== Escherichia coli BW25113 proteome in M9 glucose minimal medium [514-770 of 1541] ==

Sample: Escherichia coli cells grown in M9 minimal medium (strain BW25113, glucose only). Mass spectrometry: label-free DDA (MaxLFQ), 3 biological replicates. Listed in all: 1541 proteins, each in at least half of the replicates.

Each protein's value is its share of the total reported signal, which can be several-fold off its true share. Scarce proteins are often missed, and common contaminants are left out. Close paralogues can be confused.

gene	protein name	abundance (%)	seen in
purB	Adenylosuccinate lyase	0.036	3/3
mepS	Murein DD-endopeptidase MepS/Murein LD-carboxypeptidase	0.036	3/3
rimM	Ribosome maturation factor RimM	0.036	3/3
rpoC	DNA-directed RNA polymerase subunit beta'	0.036	3/3
speD	S-adenosylmethionine decarboxylase proenzyme	0.036	3/3
ybhC	Putative acyl-CoA thioester hydrolase YbhC	0.036	3/3
aroH	Phospho-2-dehydro-3-deoxyheptonate aldolase, Trp-sensitive	0.035	3/3
ygfB	UPF0149 protein YgfB	0.035	3/3
lolA	Outer-membrane lipoprotein carrier protein	0.035	3/3
rplW	Large ribosomal subunit protein uL23	0.035	3/3
bamC	Outer membrane protein assembly factor BamC	0.035	3/3
hscB	Co-chaperone protein HscB	0.035	3/3
tas	Protein tas	0.035	3/3
hxpA	Hexitol phosphatase A	0.035	3/3
fumA	Fumarate hydratase class I, aerobic	0.035	3/3
sseA	3-mercaptopyruvate sulfurtransferase	0.035	3/3
gsiB	Glutathione-binding protein GsiB	0.035	3/3
folX	Dihydroneopterin triphosphate 2'-epimerase	0.035	3/3
serS	Serine--tRNA ligase	0.034	3/3
slyA	Transcriptional regulator SlyA	0.034	3/3
yibT	Uncharacterized protein YibT	0.034	3/3
rluD	Ribosomal large subunit pseudouridine synthase D	0.034	3/3
yebY	Uncharacterized protein YebY	0.034	3/3
pth	Peptidyl-tRNA hydrolase	0.034	3/3
bfr	Bacterioferritin	0.034	3/3
ubiE	Ubiquinone/menaquinone biosynthesis C-methyltransferase UbiE	0.034	3/3
katG	Catalase-peroxidase	0.034	3/3
lptA	Lipopolysaccharide export system protein LptA	0.033	3/3
yidA	Sugar phosphatase YidA	0.033	3/3
yhbS	Uncharacterized N-acetyltransferase YhbS	0.033	3/3
pliG	Inhibitor of g-type lysozyme	0.033	3/3
nrdB	Ribonucleoside-diphosphate reductase 1 subunit beta	0.033	3/3
roxA	Ribosomal protein uL16 3-hydroxylase	0.033	3/3
pstS	Phosphate-binding protein PstS	0.033	3/3
hisB	Histidine biosynthesis bifunctional protein HisB	0.033	3/3
infB	Translation initiation factor IF-2	0.033	3/3
leuA	2-isopropylmalate synthase	0.033	3/3
yajL	Protein/nucleic acid deglycase 3	0.033	3/3
yggS	Pyridoxal phosphate homeostasis protein	0.033	3/3
folD	Bifunctional protein FolD	0.033	3/3
purE	N5-carboxyaminoimidazole ribonucleotide mutase	0.033	3/3
udp	Uridine phosphorylase	0.033	3/3
pheS	Phenylalanine--tRNA ligase alpha subunit	0.033	3/3
gor	Glutathione reductase	0.033	3/3
ychN	Protein YchN	0.033	3/3
yqhD	NADPH-dependent aldehyde reductase YqhD	0.033	3/3
hha	Hemolysin expression-modulating protein Hha	0.032	3/3
rho	Transcription termination factor Rho	0.032	3/3
ilvD	Dihydroxy-acid dehydratase	0.032	3/3
selD	Selenide, water dikinase	0.032	3/3
mmuM	Homocysteine S-methyltransferase	0.032	3/3
gph	Phosphoglycolate phosphatase	0.032	3/3
cysJ	Sulfite reductase [NADPH] flavoprotein alpha-component	0.032	3/3
alaS	Alanine--tRNA ligase	0.032	3/3
pspA	Phage shock protein A	0.032	3/3
hisS	Histidine--tRNA ligase	0.032	3/3
mtlD	Mannitol-1-phosphate 5-dehydrogenase	0.031	3/3
pfkA	ATP-dependent 6-phosphofructokinase isozyme 1	0.031	3/3
yaaA	DNA-binding and peroxide stress resistance protein YaaA	0.031	3/3
ubiG	Ubiquinone biosynthesis O-methyltransferase	0.031	3/3
rcsF	Outer membrane lipoprotein RcsF	0.031	3/3
yfcL	Uncharacterized protein YfcL	0.031	3/3
rimO	Ribosomal protein uS12 methylthiotransferase RimO	0.031	3/3
atpG	ATP synthase gamma chain	0.031	3/3
rpsF	Small ribosomal subunit protein bS6	0.031	3/3
manA	Mannose-6-phosphate isomerase	0.031	3/3
mrp	Iron-sulfur cluster carrier protein	0.031	3/3
rsuA	Ribosomal small subunit pseudouridine synthase A	0.031	3/3
metG	Methionine--tRNA ligase	0.03	3/3
gmk	Guanylate kinase	0.03	3/3
rfbD	dTDP-4-dehydrorhamnose reductase	0.03	3/3
galE	UDP-glucose 4-epimerase	0.03	3/3
rpoB	DNA-directed RNA polymerase subunit beta	0.03	3/3
yecJ	Uncharacterized protein YecJ	0.03	3/3
entC	Isochorismate synthase EntC	0.03	3/3
ybeL	Uncharacterized protein YbeL	0.03	3/3
folP	Dihydropteroate synthase	0.029	3/3
ispB	Octaprenyl diphosphate synthase	0.029	3/3
clpX	ATP-dependent Clp protease ATP-binding subunit ClpX	0.029	3/3
pflA	Pyruvate formate-lyase 1-activating enzyme	0.029	3/3
yecA	Uncharacterized protein YecA	0.029	3/3
ygiN	Probable quinol monooxygenase YgiN	0.029	3/3
aroD	3-dehydroquinate dehydratase	0.029	3/3
yjaG	Uncharacterized protein YjaG	0.029	3/3
degP	Periplasmic serine endoprotease DegP	0.029	3/3
ybiB	Uncharacterized protein YbiB	0.029	3/3
moaB	Molybdenum cofactor biosynthesis protein B	0.029	3/3
metL	Bifunctional aspartokinase/homoserine dehydrogenase 2	0.029	3/3
bioD1	ATP-dependent dethiobiotin synthetase BioD 1	0.029	3/3
codA	Cytosine deaminase	0.029	3/3
zapA	Cell division protein ZapA	0.029	3/3
rfbC	dTDP-4-dehydrorhamnose 3,5-epimerase	0.029	3/3
ybhB	UPF0098 protein YbhB	0.028	3/3
ribA	GTP cyclohydrolase-2	0.028	3/3
murE	UDP-N-acetylmuramoyl-L-alanyl-D-glutamate--2,6-diaminopimelate ligase	0.028	3/3
hscA	Chaperone protein HscA	0.028	3/3
tsaE	tRNA threonylcarbamoyladenosine biosynthesis protein TsaE	0.028	3/3
bamD	Outer membrane protein assembly factor BamD	0.028	3/3
murF	UDP-N-acetylmuramoyl-tripeptide--D-alanyl-D-alanine ligase	0.028	3/3
hmp	Flavohemoprotein	0.028	3/3
engB	Probable GTP-binding protein EngB	0.028	3/3
zapG	Z-ring associated protein G	0.028	3/3
tsaC	Threonylcarbamoyl-AMP synthase	0.028	3/3
csrA	Carbon storage regulator	0.027	3/3
nadC	Nicotinate-nucleotide pyrophosphorylase [carboxylating]	0.027	3/3
ybaK	Cys-tRNA(Pro)/Cys-tRNA(Cys) deacylase YbaK	0.027	3/3
cysD	Sulfate adenylyltransferase subunit 2	0.027	3/3
loiP	Metalloprotease LoiP	0.027	3/3
glcB	Malate synthase G	0.027	3/3
glnK	Nitrogen regulatory protein GlnK	0.027	3/3
cyaY	Iron-sulfur cluster assembly protein CyaY	0.027	3/3
hldD	ADP-L-glycero-D-manno-heptose-6-epimerase	0.027	3/3
grxA	Glutaredoxin 1	0.027	3/3
ispF	2-C-methyl-D-erythritol 2,4-cyclodiphosphate synthase	0.027	3/3
cysQ	3'(2'),5'-bisphosphate nucleotidase CysQ	0.027	3/3
pntA	NAD(P) transhydrogenase subunit alpha	0.027	3/3
usg	USG-1 protein	0.027	3/3
mipA	MltA-interacting protein	0.027	3/3
sdhE	FAD assembly factor SdhE	0.027	3/3
ppsA	Phosphoenolpyruvate synthase	0.027	3/3
lpoB	Penicillin-binding protein activator LpoB	0.027	3/3
iraP	Anti-adapter protein IraP	0.026	2/3
yibF	Uncharacterized GST-like protein YibF	0.026	3/3
tetR	TetR	0.026	3/3
hemC	Porphobilinogen deaminase	0.026	3/3
ynhG	Probable L,D-transpeptidase YnhG	0.026	3/3
dusA	tRNA-dihydrouridine(20/20a) synthase	0.026	3/3
yajO	1-deoxyxylulose-5-phosphate synthase YajO	0.026	3/3
ydgA	Protein YdgA	0.026	3/3
rcnB	Nickel/cobalt homeostasis protein RcnB	0.026	3/3
dhaL	PEP-dependent dihydroxyacetone kinase, ADP-binding subunit DhaL	0.026	3/3
yceB	Uncharacterized lipoprotein YceB	0.026	3/3
moeA	Molybdopterin molybdenumtransferase	0.026	3/3
nadA	Quinolinate synthase	0.026	3/3
gpsA	Glycerol-3-phosphate dehydrogenase [NAD(P)+]	0.025	3/3
yqfB	N(4)-acetylcytidine amidohydrolase	0.025	3/3
acuI	Probable acrylyl-CoA reductase AcuI	0.025	3/3
yiaF	Uncharacterized protein YiaF	0.025	3/3
ynjE	Thiosulfate sulfurtransferase YnjE	0.025	3/3
cysN	Sulfate adenylyltransferase subunit 1	0.025	3/3
mdaB	NADPH:quinone oxidoreductase MdaB	0.025	3/3
ydcF	Protein YdcF	0.025	3/3
ybjI	5-amino-6-(5-phospho-D-ribitylamino)uracil phosphatase YbjI	0.025	3/3
kbp	Potassium binding protein Kbp	0.025	3/3
maeA	NAD-dependent malic enzyme	0.025	3/3
rstA	Transcriptional regulatory protein RstA	0.025	3/3
ycfH	Uncharacterized metal-dependent hydrolase YcfH	0.025	3/3
rpsK	Small ribosomal subunit protein uS11	0.024	3/3
pdxI	Pyridoxine 4-dehydrogenase	0.024	3/3
yebC	Probable transcriptional regulatory protein YebC	0.024	3/3
yfcF	Glutathione S-transferase YfcF	0.024	3/3
entE	Enterobactin synthase component E	0.024	3/3
fbaB	Fructose-bisphosphate aldolase class 1	0.024	3/3
yhhX	Uncharacterized oxidoreductase YhhX	0.024	3/3
prmA	Ribosomal protein L11 methyltransferase	0.024	3/3
yfcZ	UPF0381 protein YfcZ	0.024	3/3
ybfF	Esterase YbfF	0.024	3/3
curA	NADPH-dependent curcumin reductase	0.023	3/3
ydiZ	Uncharacterized protein YdiZ	0.023	3/3
acnA	Aconitate hydratase A	0.023	3/3
aldA	Lactaldehyde dehydrogenase	0.023	3/3
rsmH	Ribosomal RNA small subunit methyltransferase H	0.023	3/3
yqcA	Flavodoxin YqcA	0.023	3/3
modA	Molybdate-binding protein ModA	0.023	3/3
hcxA	Hydroxycarboxylate dehydrogenase A	0.023	3/3
nagD	Ribonucleotide monophosphatase NagD	0.023	3/3
ddlA	D-alanine--D-alanine ligase A	0.023	3/3
serB	Phosphoserine phosphatase	0.023	3/3
pyrD	Dihydroorotate dehydrogenase (quinone)	0.023	3/3
ansA	L-asparaginase 1	0.023	3/3
metH	Methionine synthase	0.023	3/3
add	Adenosine deaminase	0.022	3/3
bamA	Outer membrane protein assembly factor BamA	0.022	3/3
ybhA	Pyridoxal phosphate phosphatase YbhA	0.022	3/3
mgsA	Methylglyoxal synthase	0.022	3/3
yniA	Probable ketoamine kinase YniA	0.022	3/3
galK	Galactokinase	0.022	3/3
pncC	Nicotinamide-nucleotide amidohydrolase PncC	0.022	3/3
rsd	Regulator of sigma D	0.022	3/3
cpoB	Cell division coordinator CpoB	0.022	3/3
mug	G/U mismatch-specific DNA glycosylase	0.022	3/3
aspS	Aspartate--tRNA ligase	0.022	3/3
ddlB	D-alanine--D-alanine ligase B	0.022	3/3
pdxK	Pyridoxine/pyridoxal/pyridoxamine kinase	0.022	3/3
clpB	Chaperone protein ClpB	0.022	3/3
queC	7-cyano-7-deazaguanine synthase	0.022	3/3
rnb	Exoribonuclease 2	0.022	3/3
accA	Acetyl-coenzyme A carboxylase carboxyl transferase subunit alpha	0.022	3/3
sixA	Phosphohistidine phosphatase SixA	0.022	3/3
yeaG	Serine/threonine kinase YeaG	0.022	3/3
tgt	Queuine tRNA-ribosyltransferase	0.022	3/3
dps	DNA protection during starvation protein	0.022	3/3
wbbI	Beta-1,6-galactofuranosyltransferase WbbI	0.022	3/3
lipA	Lipoyl synthase	0.021	3/3
ggt	Glutathione hydrolase proenzyme	0.021	3/3
rlpA	Endolytic peptidoglycan transglycosylase RlpA	0.021	3/3
asnB	Asparagine synthetase B [glutamine-hydrolyzing]	0.021	3/3
pmbA	Metalloprotease PmbA	0.021	3/3
tyrA	T-protein	0.021	3/3
cusF	Cation efflux system protein CusF	0.021	3/3
hscA_1	Chaperone protein HscA	0.021	3/3
aroE	Shikimate dehydrogenase (NADP(+))	0.021	3/3
murD	UDP-N-acetylmuramoylalanine--D-glutamate ligase	0.021	3/3
folC	Dihydrofolate synthase/folylpolyglutamate synthase	0.021	3/3
metN	Methionine import ATP-binding protein MetN	0.021	3/3
dhaM	PEP-dependent dihydroxyacetone kinase, phosphoryl donor subunit DhaM	0.021	3/3
yaeP	UPF0253 protein YaeP	0.021	3/3
yihX	Alpha-D-glucose 1-phosphate phosphatase YihX	0.02	3/3
kdgK	2-dehydro-3-deoxygluconokinase	0.02	3/3
yihI	Der GTPase-activating protein YihI	0.02	3/3
lptB	Lipopolysaccharide export system ATP-binding protein LptB	0.02	3/3
tolC	Outer membrane protein TolC	0.02	3/3
creA	Protein CreA	0.02	3/3
gshB	Glutathione synthetase	0.02	3/3
thyA	Thymidylate synthase	0.02	3/3
panB	3-methyl-2-oxobutanoate hydroxymethyltransferase	0.02	3/3
alaA	Glutamate-pyruvate aminotransferase AlaA	0.02	3/3
dacA	D-alanyl-D-alanine carboxypeptidase DacA	0.02	3/3
ribB	3,4-dihydroxy-2-butanone 4-phosphate synthase	0.02	3/3
accD	Acetyl-coenzyme A carboxylase carboxyl transferase subunit beta	0.02	3/3
yjbR	Uncharacterized protein YjbR	0.02	3/3
ybiV	Sugar phosphatase YbiV	0.02	3/3
uspD	Universal stress protein D	0.02	3/3
yjjA	Uncharacterized protein YjjA	0.02	3/3
rsfS	Ribosomal silencing factor RsfS	0.02	3/3
yiiM	Protein YiiM	0.02	3/3
frmR	Transcriptional repressor FrmR	0.019	3/3
tldD	Metalloprotease TldD	0.019	3/3
ygiC	Putative acid--amine ligase YgiC	0.019	3/3
cusR	Transcriptional regulatory protein CusR	0.019	3/3
hdeB	Acid stress chaperone HdeB	0.019	3/3
tehB	Tellurite methyltransferase	0.019	3/3
mfd	Transcription-repair-coupling factor	0.019	3/3
mlaD	Intermembrane phospholipid transport system binding protein MlaD	0.019	3/3
rpsO	Small ribosomal subunit protein uS15	0.019	3/3
yedP	Mannosyl-3-phosphoglycerate phosphatase	0.019	3/3
rnk	Regulator of nucleoside diphosphate kinase	0.019	3/3
yfgM	Ancillary SecYEG translocon subunit	0.019	3/3
osmB	Osmotically-inducible lipoprotein B	0.019	3/3
ispE	4-diphosphocytidyl-2-C-methyl-D-erythritol kinase	0.019	3/3
sufS	Cysteine desulfurase	0.019	3/3
BXT93_17915	Tyr recombinase domain-containing protein	0.019	3/3
nlpD	Murein hydrolase activator NlpD	0.019	3/3
nagZ	Beta-hexosaminidase	0.019	3/3
pnp	Polyribonucleotide nucleotidyltransferase	0.019	3/3
cusB	Cation efflux system protein CusB	0.019	3/3
sseB	Protein SseB	0.019	3/3
pntB	NAD(P) transhydrogenase subunit beta	0.019	3/3
hldE	Bifunctional protein HldE	0.018	3/3
mscS	Small-conductance mechanosensitive channel	0.018	3/3
yhjJ	Protein YhjJ	0.018	3/3
avtA	Valine--pyruvate aminotransferase	0.018	3/3
bamB	Outer membrane protein assembly factor BamB	0.018	3/3
yidB	Uncharacterized protein YidB	0.018	3/3
truD	tRNA pseudouridine synthase D	0.018	3/3
xseB	Exodeoxyribonuclease 7 small subunit	0.018	3/3
lpoA	Penicillin-binding protein activator LpoA	0.018	3/3